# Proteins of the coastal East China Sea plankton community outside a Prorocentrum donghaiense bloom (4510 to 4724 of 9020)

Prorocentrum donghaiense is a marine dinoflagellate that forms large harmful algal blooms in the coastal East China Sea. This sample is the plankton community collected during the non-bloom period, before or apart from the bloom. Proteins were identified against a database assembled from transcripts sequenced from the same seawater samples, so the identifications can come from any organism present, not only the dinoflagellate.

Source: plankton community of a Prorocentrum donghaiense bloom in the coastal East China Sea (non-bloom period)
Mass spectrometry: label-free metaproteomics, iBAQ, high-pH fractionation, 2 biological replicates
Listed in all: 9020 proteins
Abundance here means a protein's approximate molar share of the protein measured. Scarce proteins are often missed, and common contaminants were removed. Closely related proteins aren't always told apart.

| Rank | Id | Description | Organism | Share (ppm) | Found in |
| --- | --- | --- | --- | --- | --- |
| 4510 | Unigene101608_All | 1-263 291 1079 predicted protein | Phaeodactylum tricornutum | 12 | 2/2 |
| 4511 | CL27580.Contig1_All | 1-151 56 508 hypothetical protein EMIHUDRAFT_438269 | Emiliania huxleyi | 12 | 2/2 |
| 4512 | Unigene186094_All | 1-214 16 657 predicted protein | Hordeum vulgare | 12 | 2/2 |
| 4513 | Unigene549612_All |  |  | 12 | 2/2 |
| 4514 | Unigene442298_All | 1-225 25 699 hypothetical protein THAOC_16284 | Thalassiosira oceanica | 12 | 2/2 |
| 4515 | CL54757.Contig2_All | 1-382 180 1325 S-adenosylmethionine synthetase | Galdieria sulphuraria | 12 | 2/2 |
| 4516 | CL7515.Contig2_All | 1-1274 149 3970 hypothetical protein SORBIDRAFT_04g032510 | Sorghum bicolor | 12 | 2/2 |
| 4517 | CL904.Contig2_All | 1-244 516 1247 hypothetical protein EMIHUDRAFT_198762 | Emiliania huxleyi | 12 | 2/2 |
| 4518 | CL13955.Contig1_All | 1-416 5 1252 coatomer subunit beta | Nannochloropsis gaditana | 12 | 2/2 |
| 4519 | Unigene165240_All |  |  | 12 | 1/2 |
| 4520 | Unigene73320_All |  |  | 12 | 2/2 |
| 4521 | CL43124.Contig3_All | 1-122 234 599 hypothetical protein GUITHDRAFT_68984, partial | Guillardia theta | 12 | 1/2 |
| 4522 | CL40331.Contig1_All | 1-585 46 1800 predicted protein | Thalassiosira pseudonana | 12 | 2/2 |
| 4523 | Unigene472623_All | 1-312 573 1508 unnamed protein product | Blastocystis hominis | 12 | 2/2 |
| 4524 | Unigene138273_All | 1-543 51 1679 hypothetical protein CHLNCDRAFT_35765 | Chlorella variabilis | 12 | 2/2 |
| 4525 | CL13965.Contig1_All | 1-248 32 775 predicted protein | Thalassiosira pseudonana | 12 | 2/2 |
| 4526 | CL27301.Contig1_All | 1-212 20 655 predicted protein | Thalassiosira pseudonana | 12 | 1/2 |
| 4527 | CL14405.Contig2_All | 1-194 65 646 protoplast secreted protein 2 precursor | Phytophthora infestans | 12 | 2/2 |
| 4528 | CL27947.Contig7_All | 1-79 3 239 mitochondrial 2-oxoglutarate/malate translocator | Karlodinium veneficum | 12 | 1/2 |
| 4529 | CL10539.Contig2_All | 1-260 353 1132 hypothetical protein EMIHUDRAFT_112997 | Emiliania huxleyi | 12 | 2/2 |
| 4530 | Unigene279841_All | 1-347 66 1106 hypothetical protein H310_13678 | Aphanomyces invadans | 12 | 2/2 |
| 4531 | Unigene99034_All | 1-441 61 1383 elongation factor 1-alpha | Phytophthora parasitica | 12 | 2/2 |
| 4532 | CL21429.Contig3_All | 1-1062 652 3837 PREDICTED: uncharacterized protein LOC100846279 isoform X1 | Brachypodium distachyon | 12 | 2/2 |
| 4533 | CL54795.Contig1_All | 1-422 101 1366 hypothetical protein Tb10.6k15.3460 | Alexandrium fundyense | 12 | 2/2 |
| 4534 | Unigene61850_All | 1-585 236 1990 selenoprotein O | Micromonas sp. RCC299 | 12 | 1/2 |
| 4535 | Unigene523580_All |  |  | 12 | 1/2 |
| 4536 | Unigene175551_All | 1-316 279 1226 calreticulin | Pfiesteria piscicida | 12 | 2/2 |
| 4537 | CL51218.Contig2_All | 1-234 46 747 40S ribosomal protein S6 | Karlodinium veneficum | 12 | 2/2 |
| 4538 | Unigene21639_All | 1-327 145 1125 light-harvesting protein, partial | Symbiodinium sp. C3 | 12 | 2/2 |
| 4539 | Unigene117805_All | 1-143 39 467 putative plastid light harvesting protein isoform 35 | Aureococcus anophagefferens | 12 | 2/2 |
| 4540 | CL7167.Contig4_All | 1-321 113 1075 conserved unknown protein | Ectocarpus siliculosus | 12 | 2/2 |
| 4541 | CL24704.Contig2_All | 1-423 81 1349 PREDICTED: monodehydroascorbate reductase, seedling isozyme-like | Setaria italica | 12 | 2/2 |
| 4542 | CL2194.Contig5_All | 1-105 2 316 hypothetical protein MICPUCDRAFT_25339 | Micromonas pusilla | 12 | 2/2 |
| 4543 | Unigene172544_All | 1-118 45 398 triose-phosphate isomerase | Emiliania huxleyi | 12 | 1/2 |
| 4544 | CL31020.Contig7_All | Pyruvate dehydrogenase |  | 12 | 2/2 |
| 4545 | CL214.Contig37_All | 1-318 251 1204 hypothetical protein AURANDRAFT_52346 | Aureococcus anophagefferens | 12 | 1/2 |
| 4546 | CL67484.Contig12_All | 1-332 283 1278 unknown | Symbiodinium sp. C3 | 12 | 2/2 |
| 4547 | Unigene420643_All | 1-275 49 873 coatomer protein subunit gamma | Thalassiosira pseudonana | 12 | 2/2 |
| 4548 | CL57541.Contig3_All | 1-109 77 403 probable peroxisomal protein POX18 | Pfiesteria piscicida | 12 | 2/2 |
| 4549 | CL44883.Contig2_All | 1-628 275 2158 PREDICTED: long chain acyl-CoA synthetase 6, peroxisomal-like isoform X2 | Brachypodium distachyon | 12 | 2/2 |
| 4550 | Unigene23332_All | 1-186 110 667 similar to peroxisomal membrane protein PMP22 | Cyanidioschyzon merolae | 12 | 2/2 |
| 4551 | Unigene7132_All | 1-209 75 701 3,4-dihydroxy-2-butanone-4-phosphate synthase | Phytophthora parasitica | 12 | 2/2 |
| 4552 | Unigene65810_All | 1-203 2 610 hypothetical protein AURANDRAFT_61077 | Aureococcus anophagefferens | 12 | 1/2 |
| 4553 | Unigene147088_All | 1-128 160 543 hypothetical protein GUITHDRAFT_114968 | Guillardia theta | 12 | 2/2 |
| 4554 | CL33956.Contig4_All | 1-269 123 929 hypothetical protein SPRG_06729 | Saprolegnia parasitica | 12 | 2/2 |
| 4555 | Unigene148592_All | 1-563 5 1693 heat shock protein | Thalassiosira pseudonana | 12 | 2/2 |
| 4556 | CL4927.Contig2_All | 1-92 105 380 small nuclear ribonucleoprotein E | Amphidinium carterae | 12 | 2/2 |
| 4557 | CL17898.Contig4_All | 1-613 43 1881 triosephosphate isomerase/glyceraldehyde-3-phosphate dehydrogenase precursor | Odontella sinensis | 12 | 2/2 |
| 4558 | CL65067.Contig1_All | 1-230 56 745 hypothetical protein H257_07666 | Aphanomyces astaci | 12 | 2/2 |
| 4559 | Unigene4137_All | 1-342 19 1044 predicted protein | Phaeodactylum tricornutum | 12 | 2/2 |
| 4560 | CL58234.Contig1_All | 1-1121 58 3420 PREDICTED: importin-5-like | Cucumis melo | 12 | 2/2 |
| 4561 | Unigene279810_All | 1-75 49 273 ribosomal protein L21 | Karlodinium veneficum | 12 | 2/2 |
| 4562 | Unigene172827_All | 1-119 32 388 hypothetical protein THAOC_08484 | Thalassiosira oceanica | 12 | 2/2 |
| 4563 | CL30250.Contig1_All | 1-249 37 783 hydroxyacyl dehydrogenase, putative | Ricinus communis | 12 | 2/2 |
| 4564 | CL67824.Contig1_All | 1-685 38 2092 kinesin family-like protein | Ectocarpus siliculosus | 12 | 2/2 |
| 4565 | Unigene146585_All | 1-588 2 1765 unnamed protein product | Blastocystis hominis | 12 | 2/2 |
| 4566 | CL36933.Contig2_All | 1-145 270 704 cytochrome c550 | Thalassiosira oceanica | 12 | 2/2 |
| 4567 | CL64895.Contig2_All | 1-480 111 1550 hypothetical protein THAOC_31088, partial | Thalassiosira oceanica | 12 | 2/2 |
| 4568 | CL32061.Contig1_All | 1-727 305 2485 heat shock protein Hsp90 | Thalassiosira pseudonana | 12 | 2/2 |
| 4569 | CL21250.Contig2_All | 1-336 147 1154 PREDICTED: calcium-dependent protein kinase 11-like | Nicotiana sylvestris | 12 | 1/2 |
| 4570 | Unigene175767_All | 1-298 113 1006 putative mitochondrial ADP/ATP translocase | Pyrocystis lunula | 12 | 2/2 |
| 4571 | Unigene443309_All | 1-357 13 1083 hypothetical protein, variant 2 | Saprolegnia diclina | 12 | 2/2 |
| 4572 | Unigene121449_All | 1-125 48 422 hypothetical protein | Pfiesteria piscicida | 12 | 2/2 |
| 4573 | CL61206.Contig2_All | 1-135 23 427 nuclear mitotic apparatus protein putative | Albugo laibachii | 12 | 2/2 |
| 4574 | Unigene60222_All | 1-170 77 586 chloroplast light harvesting complex protein | Heterocapsa triquetra | 12 | 1/2 |
| 4575 | CL60383.Contig2_All | 1-336 42 1049 hypothetical protein GUITHDRAFT_77986 | Guillardia theta | 12 | 2/2 |
| 4576 | CL19421.Contig3_All | 1-233 197 895 hypothetical protein M569_09219, partial | Genlisea aurea | 12 | 2/2 |
| 4577 | CL47496.Contig3_All | 1-283 314 1162 protein phosphatase | Emiliania huxleyi | 12 | 2/2 |
| 4578 | Unigene179042_All | 1-255 127 891 flagellar associated protein | Chlamydomonas reinhardtii | 12 | 2/2 |
| 4579 | CL5078.Contig2_All | 1-173 10 528 hypersensitive-induced response protein | Coccomyxa subellipsoidea | 12 | 2/2 |
| 4580 | Unigene46104_All | 1-191 270 842 hypothetical protein GUITHDRAFT_68676 | Guillardia theta | 12 | 1/2 |
| 4581 | Unigene87949_All | 1-168 101 604 peroxiredoxin, bacteria-like protein | Micromonas pusilla | 12 | 2/2 |
| 4582 | Unigene118283_All | 1-254 162 923 predicted protein | Micromonas pusilla | 12 | 2/2 |
| 4583 | Unigene22872_All | 1-137 103 513 PREDICTED: dnaJ homolog subfamily C member 25 homolog | Fragaria vesca | 12 | 2/2 |
| 4584 | Unigene2093_All | 1-767 107 2407 PREDICTED: alpha-N-acetylglucosaminidase-like | Vitis vinifera | 12 | 2/2 |
| 4585 | CL68653.Contig1_All | 1-706 10 2127 heat shock protein 90 | Ditylum brightwellii | 12 | 2/2 |
| 4586 | CL3717.Contig1_All | 1-82 55 300 DNA-directed RNA polymerase | Alexandrium fundyense | 12 | 1/2 |
| 4587 | CL4874.Contig3_All | 1-164 25 516 hypothetical protein THAOC_32842 | Thalassiosira oceanica | 12 | 2/2 |
| 4588 | Unigene24318_All | 1-284 184 1035 hypothetical protein CHLNCDRAFT_35480 | Chlorella variabilis | 12 | 1/2 |
| 4589 | Unigene456709_All | 1-250 34 783 hypothetical protein AURANDRAFT_5527, partial | Aureococcus anophagefferens | 12 | 2/2 |
| 4590 | Unigene131125_All | 1-475 32 1456 adenosylhomocysteinase | Galdieria sulphuraria | 12 | 2/2 |
| 4591 | CL67558.Contig2_All | 1-628 116 1999 P-loop containing nucleoside triphosphate hydrolase | Ostreococcus tauri | 12 | 2/2 |
| 4592 | Unigene129406_All | 1-156 1 468 small subunit ribosomal protein S9e, cytoplasmic | Guillardia theta | 12 | 2/2 |
| 4593 | Unigene22713_All | 1-454 123 1484 glucose6phosphate 1dehydrogenase putative | Albugo laibachii | 12 | 2/2 |
| 4594 | Unigene124037_All | 1-488 2 1465 predicted protein | Thalassiosira pseudonana | 12 | 2/2 |
| 4595 | Unigene464963_All | 1-390 9 1178 flagellar outer dynein arm-docking complex protein 1 | Micromonas sp. RCC299 | 12 | 2/2 |
| 4596 | Unigene23031_All | 1-411 153 1385 hypothetical protein PHYSODRAFT_352438 | Phytophthora sojae | 12 | 2/2 |
| 4597 | CL4861.Contig1_All | 1-603 4 1812 predicted protein | Micromonas sp. RCC299 | 12 | 2/2 |
| 4598 | CL14181.Contig3_All |  |  | 12 | 2/2 |
| 4599 | Unigene147631_All | 1-169 62 568 hypothetical protein EMIHUDRAFT_445566 | Emiliania huxleyi | 12 | 2/2 |
| 4600 | Unigene396499_All | 1-137 2 412 hypothetical protein SELMODRAFT_422572 | Selaginella moellendorffii | 12 | 2/2 |
| 4601 | Unigene61907_All | 1-357 395 1465 hypothetical protein EMIHUDRAFT_449267 | Emiliania huxleyi | 12 | 2/2 |
| 4602 | CL40696.Contig2_All | 1-348 293 1336 predicted protein | Micromonas sp. RCC299 | 12 | 2/2 |
| 4603 | Unigene25994_All | 1-291 90 962 chloroplast membrane protein ALBINO3 or ARTEMIS | Cyanidioschyzon merolae | 12 | 2/2 |
| 4604 | Unigene27195_All | 1-218 49 702 conserved unknown protein | Ectocarpus siliculosus | 12 | 2/2 |
| 4605 | Unigene471092_All | 1-692 482 2557 hypothetical protein H257_07914 | Aphanomyces astaci | 12 | 2/2 |
| 4606 | Unigene193771_All |  |  | 12 | 1/2 |
| 4607 | Unigene116710_All | 1-115 136 480 hypothetical protein F442_09428 | Phytophthora parasitica | 12 | 1/2 |
| 4608 | CL651.Contig23_All | 1-244 9 740 ribosomal protein S3a | Karlodinium veneficum | 12 | 2/2 |
| 4609 | CL3502.Contig2_All | 1-333 63 1061 hypothetical protein MTR_2g084670 | Medicago truncatula | 12 | 2/2 |
| 4610 | CL7609.Contig7_All | 1-522 53 1618 CAMK/CDPK protein kinase | Aphanomyces astaci | 12 | 2/2 |
| 4611 | Unigene21358_All | 1-538 13 1626 hypothetical protein THAOC_33459 | Thalassiosira oceanica | 12 | 2/2 |
| 4612 | CL9187.Contig8_All | 1-422 150 1415 glutamate semialdehyde synthase | Amphidinium carterae | 12 | 2/2 |
| 4613 | Unigene145942_All | 1-407 77 1297 hypothetical protein CHLNCDRAFT_145209 | Chlorella variabilis | 12 | 2/2 |
| 4614 | Unigene293184_All | 1-385 38 1192 hypothetical protein THAOC_35571 | Thalassiosira oceanica | 12 | 2/2 |
| 4615 | Unigene613881_All | 1-58 35 208 F1F0 ATP synthase epsilon subunit | Chlamydomonas reinhardtii | 12 | 1/2 |
| 4616 | Unigene22250_All | 1-339 63 1079 cysteine protease 1 | Noctiluca scintillans | 12 | 2/2 |
| 4617 | Unigene144058_All | 1-148 10 453 hypothetical protein, partial | Prorocentrum minimum | 12 | 2/2 |
| 4618 | Unigene364112_All | 1-295 26 910 hypothetical protein THAOC_06509 | Thalassiosira oceanica | 12 | 2/2 |
| 4619 | CL21009.Contig2_All | 1-641 19 1941 hypothetical protein VOLCADRAFT_98768 | Volvox carteri | 12 | 2/2 |
| 4620 | Unigene419318_All |  |  | 12 | 2/2 |
| 4621 | Unigene25712_All | 1-357 68 1138 deoxyhypusine synthase | Aphanomyces astaci | 12 | 2/2 |
| 4622 | Unigene184965_All |  |  | 12 | 2/2 |
| 4623 | Unigene134273_All | 1-135 136 540 predicted protein | Thalassiosira pseudonana | 12 | 1/2 |
| 4624 | CL1535.Contig3_All | 1-289 835 1701 hypothetical protein EMIHUDRAFT_198514 | Emiliania huxleyi | 12 | 2/2 |
| 4625 | Unigene469374_All | 1-188 101 664 predicted protein | Thalassiosira pseudonana | 12 | 2/2 |
| 4626 | CL43491.Contig4_All | 1-205 20 634 conserved hypothetical protein | Noctiluca scintillans | 12 | 2/2 |
| 4627 | Unigene63158_All | 1-524 128 1699 predicted protein | Micromonas sp. RCC299 | 12 | 2/2 |
| 4628 | CL2512.Contig1_All | 1-214 23 664 conserved hypothetical protein | Pfiesteria piscicida | 12 | 2/2 |
| 4629 | Unigene78804_All | 1-417 4 1254 hypothetical protein EMIHUDRAFT_469383 | Emiliania huxleyi | 12 | 2/2 |
| 4630 | CL28579.Contig1_All | 1-342 178 1203 chloroplast dimethyladenosine synthase | Heterocapsa triquetra | 12 | 2/2 |
| 4631 | CL62413.Contig1_All | 1-240 114 833 hypothetical protein EUTSA_v10014160mg, partial | Eutrema salsugineum | 11 | 2/2 |
| 4632 | Unigene42223_All | 1-653 163 2121 predicted protein | Micromonas sp. RCC299 | 11 | 2/2 |
| 4633 | CL13019.Contig1_All | 1-144 42 473 60S subunit ribosomal protein L27 | Thalassiosira pseudonana | 11 | 2/2 |
| 4634 | Unigene161914_All |  |  | 11 | 2/2 |
| 4635 | CL67410.Contig1_All | 1-238 17 730 hypothetical protein CARUB_v10011605mg | Capsella rubella | 11 | 2/2 |
| 4636 | Unigene358180_All | Ras-related protein Rab-2-A | Zea mays | 11 | 1/2 |
| 4637 | Unigene48964_All |  |  | 11 | 2/2 |
| 4638 | Unigene46215_All | 1-239 541 1257 PREDICTED: alpha-galactosidase | Vitis vinifera | 11 | 2/2 |
| 4639 | Unigene452834_All |  | Brassica napus | 11 | 2/2 |
| 4640 | Unigene20824_All | 1-882 66 2711 hypothetical protein GUITHDRAFT_81950 | Guillardia theta | 11 | 2/2 |
| 4641 | Unigene117586_All |  |  | 11 | 2/2 |
| 4642 | CL67193.Contig3_All | 1-721 90 2252 hypothetical protein PHAVU_003G088100g | Phaseolus vulgaris | 11 | 2/2 |
| 4643 | CL19709.Contig1_All | 1-534 19 1620 chaperonin complex component | Volvox carteri | 11 | 2/2 |
| 4644 | Unigene40376_All | 1-459 81 1457 protein transport protein sec61 subunit alpha | Nannochloropsis gaditana | 11 | 1/2 |
| 4645 | Unigene173014_All | 1-122 2 367 phycoerythrin alpha-subunit 1-1 | Rhodomonas minuta | 11 | 2/2 |
| 4646 | CL214.Contig35_All | Ribulose bisphosphate carboxylase |  | 11 | 2/2 |
| 4647 | CL22971.Contig1_All | 1-310 87 1016 hypothetical protein THAPSDRAFT_268713 | Thalassiosira pseudonana | 11 | 2/2 |
| 4648 | Unigene95184_All | 1-205 3 617 dynein heavy chain | Ectocarpus siliculosus | 11 | 1/2 |
| 4649 | Unigene124733_All | 1-146 158 595 hypothetical protein H310_01800 | Aphanomyces invadans | 11 | 1/2 |
| 4650 | Unigene60261_All | 1-650 105 2054 predicted protein | Micromonas sp. RCC299 | 11 | 2/2 |
| 4651 | CL39674.Contig3_All | 1-587 302 2062 predicted protein | Bathycoccus prasinos | 11 | 2/2 |
| 4652 | Unigene31013_All | 1-72 62 277 mitochondrial ATP synthase F1 epsilon subunit-like protein 2 | Karlodinium veneficum | 11 | 1/2 |
| 4653 | Unigene117870_All | 1-571 70 1782 kinase-like protein, partial | Coccomyxa subellipsoidea | 11 | 2/2 |
| 4654 | CL56635.Contig2_All | 1-442 221 1546 hypothetical protein AURANDRAFT_29217 | Aureococcus anophagefferens | 11 | 2/2 |
| 4655 | Unigene165445_All | 1-363 51 1139 hypothetical protein MIMGU_mgv1a000172mg | Erythranthe guttata | 11 | 2/2 |
| 4656 | Unigene43168_All | 1-291 308 1180 hypothetical protein EMIHUDRAFT_113869 | Emiliania huxleyi | 11 | 2/2 |
| 4657 | Unigene63205_All | 1-464 72 1463 methionine S-adenosyl transferase | Euglena gracilis | 11 | 2/2 |
| 4658 | Unigene83018_All | 1-321 228 1190 hypothetical protein VOLCADRAFT_101541 | Volvox carteri | 11 | 2/2 |
| 4659 | Unigene168955_All | 1-198 31 624 hypothetical protein EMIHUDRAFT_444341 | Emiliania huxleyi | 11 | 2/2 |
| 4660 | Unigene176569_All | 1-297 266 1156 predicted protein | Micromonas sp. RCC299 | 11 | 1/2 |
| 4661 | Unigene103605_All | 1-286 460 1317 unknown | Picea sitchensis | 11 | 2/2 |
| 4662 | Unigene4564_All |  |  | 11 | 2/2 |
| 4663 | CL3639.Contig3_All | 1-489 101 1567 hypothetical protein EMIHUDRAFT_241660 | Emiliania huxleyi | 11 | 2/2 |
| 4664 | CL42926.Contig1_All | 1-214 128 769 hypothetical protein THAOC_03118, partial | Thalassiosira oceanica | 11 | 2/2 |
| 4665 | CL35509.Contig2_All | 1-299 41 937 hypothetical protein EMIHUDRAFT_439983 | Emiliania huxleyi | 11 | 2/2 |
| 4666 | Unigene437832_All |  |  | 11 | 2/2 |
| 4667 | CL39436.Contig1_All | 1-344 76 1107 uncharacterized protein LOC100279994 | Zea mays | 11 | 1/2 |
| 4668 | Unigene140543_All | 1-692 84 2159 Hypothetical protein EMIHUDRAFT_453623 | Emiliania huxleyi | 11 | 2/2 |
| 4669 | Unigene184724_All |  |  | 11 | 2/2 |
| 4670 | Unigene181940_All | 1-338 69 1082 hypothetical protein H310_14998 | Aphanomyces invadans | 11 | 2/2 |
| 4671 | CL17980.Contig4_All | 1-964 126 3017 hypothetical protein VOLCADRAFT_57571 | Volvox carteri | 11 | 2/2 |
| 4672 | CL55237.Contig1_All | 1-94 9 290 putative mitochondrial ADP/ATP translocase | Lingulodinium polyedrum | 11 | 2/2 |
| 4673 | Unigene4001_All | 1-354 46 1107 histidinol phosphate aminotransferase | Emiliania huxleyi | 11 | 2/2 |
| 4674 | CL3186.Contig7_All | 1-133 70 468 PREDICTED: 40S ribosomal protein S16-like | Fragaria vesca | 11 | 2/2 |
| 4675 | CL275.Contig1_All |  |  | 11 | 2/2 |
| 4676 | Unigene118409_All | 1-406 112 1329 hypothetical protein COCSUDRAFT_62495 | Coccomyxa subellipsoidea | 11 | 2/2 |
| 4677 | CL9613.Contig4_All | 1-217 353 1003 cysteine protease | Saprolegnia parasitica | 11 | 2/2 |
| 4678 | Unigene142459_All | 1-196 236 823 predicted protein | Phaeodactylum tricornutum | 11 | 2/2 |
| 4679 | Unigene515467_All |  |  | 11 | 1/2 |
| 4680 | CL38292.Contig1_All | 1-380 136 1275 predicted protein | Thalassiosira pseudonana | 11 | 2/2 |
| 4681 | Unigene3491_All | 1-308 498 1421 violaxanthin de-epoxidase-related protein | Chlamydomonas reinhardtii | 11 | 2/2 |
| 4682 | Unigene46507_All | 1-677 91 2121 hypothetical protein THAOC_22319 | Thalassiosira oceanica | 11 | 2/2 |
| 4683 | Unigene97779_All | 1-180 13 552 unknown | Symbiodinium sp. C3 | 11 | 2/2 |
| 4684 | CL14556.Contig1_All | 1-176 179 706 hypothetical protein H310_03470 | Aphanomyces invadans | 11 | 2/2 |
| 4685 | Unigene97830_All |  | Prorocentrum minimum | 11 | 2/2 |
| 4686 | Unigene156740_All | 1-257 16 786 hypothetical protein, variant 3 | Phytophthora parasitica | 11 | 2/2 |
| 4687 | CL469.Contig2_All | 1-226 265 942 hypothetical protein AURANDRAFT_29953 | Aureococcus anophagefferens | 11 | 2/2 |
| 4688 | CL35715.Contig1_All | 1-278 514 1347 hypothetical protein AURANDRAFT_70874 | Aureococcus anophagefferens | 11 | 2/2 |
| 4689 | Unigene190687_All | 1-633 159 2057 heat shock protein hsp90 | Nannochloropsis gaditana | 11 | 2/2 |
| 4690 | CL54124.Contig2_All_1 |  |  | 11 | 1/2 |
| 4691 | Unigene184847_All | 1-654 140 2101 hypothetical protein THAOC_24887 | Thalassiosira oceanica | 11 | 2/2 |
| 4692 | CL27669.Contig3_All |  |  | 11 | 1/2 |
| 4693 | Unigene347421_All | 1-137 1 411 predicted protein | Thalassiosira pseudonana | 11 | 2/2 |
| 4694 | Unigene98901_All | 1-674 104 2125 predicted protein | Micromonas sp. RCC299 | 11 | 2/2 |
| 4695 | Unigene116299_All |  |  | 11 | 2/2 |
| 4696 | Unigene4789_All | 1-436 146 1453 PREDICTED: aldehyde dehydrogenase family 3 member H1-like | Musa acuminata | 11 | 1/2 |
| 4697 | CL44937.Contig1_All | 1-713 85 2223 atp-binding cassette superfamily | Nannochloropsis gaditana | 11 | 2/2 |
| 4698 | Unigene9554_All | 1-384 73 1224 vacuolar H+-ATPase V0 sector, subunit D | Emiliania huxleyi | 11 | 2/2 |
| 4699 | Unigene451731_All |  |  | 11 | 2/2 |
| 4700 | CL6735.Contig2_All |  | Brassica napus | 11 | 2/2 |
| 4701 | Unigene64363_All | 1-103 176 484 hypothetical protein EMIHUDRAFT_230302 | Emiliania huxleyi | 11 | 2/2 |
| 4702 | Unigene438676_All | 1-383 141 1289 hypothetical protein with heme peroxidase domain | Phaeodactylum tricornutum | 11 | 2/2 |
| 4703 | CL18970.Contig2_All | 1-290 74 943 proteasome subunit beta type 5 precursor | Thalassiosira pseudonana | 11 | 2/2 |
| 4704 | Unigene457964_All | 1-326 64 1041 hypothetical protein H257_07351 | Aphanomyces astaci | 11 | 2/2 |
| 4705 | CL67123.Contig5_All | 1-124 1 372 PREDICTED: 40S ribosomal protein SA-like | Musa acuminata | 11 | 2/2 |
| 4706 | CL65476.Contig1_All | 1-1663 7 4995 hypothetical protein F444_04884 | Phytophthora parasitica | 11 | 2/2 |
| 4707 | CL53908.Contig1_All |  |  | 11 | 2/2 |
| 4708 | Unigene114051_All | 1-151 48 500 NDUFA5/B13 subunit of NADH:ubiquinone oxidoreductase, partial | Emiliania huxleyi | 11 | 2/2 |
| 4709 | Unigene309741_All |  |  | 11 | 1/2 |
| 4710 | Unigene188287_All | 1-157 47 517 hypothetical protein THAOC_05864 | Thalassiosira oceanica | 11 | 2/2 |
| 4711 | Unigene102896_All | 1-120 88 447 conserved unknown protein | Ectocarpus siliculosus | 11 | 1/2 |
| 4712 | Unigene104429_All | 1-183 100 648 hypothetical protein POPTR_0001s37910g | Populus trichocarpa | 11 | 2/2 |
| 4713 | Unigene84199_All | 1-317 582 1532 predicted protein | Micromonas sp. RCC299 | 11 | 2/2 |
| 4714 | Unigene122414_All | 1-215 16 660 hypothetical protein PHYSODRAFT_356191 | Phytophthora sojae | 11 | 1/2 |
| 4715 | Unigene119100_All | 1-419 35 1291 hypothetical protein THAOC_34874 | Thalassiosira oceanica | 11 | 2/2 |
| 4716 | CL17586.Contig3_All | 1-502 607 2112 hypothetical protein AURANDRAFT_28850 | Aureococcus anophagefferens | 11 | 2/2 |
| 4717 | Unigene159938_All | 1-329 228 1214 hypothetical protein EMIHUDRAFT_453971 | Emiliania huxleyi | 11 | 2/2 |
| 4718 | CL2194.Contig2_All | 1-342 2 1027 hypothetical protein MICPUCDRAFT_25339 | Micromonas pusilla | 11 | 2/2 |
| 4719 | CL28948.Contig1_All | 1-441 18 1340 hypothetical protein PPTG_00768 | Phytophthora parasitica | 11 | 2/2 |
| 4720 | CL40320.Contig1_All | 1-74 99 320 predicted protein, partial | Micromonas sp. RCC299 | 11 | 1/2 |
| 4721 | CL47120.Contig1_All | 1-282 12 857 PREDICTED: RNA-binding protein Nova-2-like isoform X3 | Brassica rapa | 11 | 1/2 |
| 4722 | Unigene157491_All | 1-348 10 1053 predicted protein | Micromonas pusilla | 11 | 2/2 |
| 4723 | Unigene442472_All | 1-107 61 381 acidic ribosomal protein P2 | Chlamydomonas reinhardtii | 11 | 2/2 |
| 4724 | Unigene28395_All | 1-124 100 471 predicted protein | Thalassiosira pseudonana | 11 | 1/2 |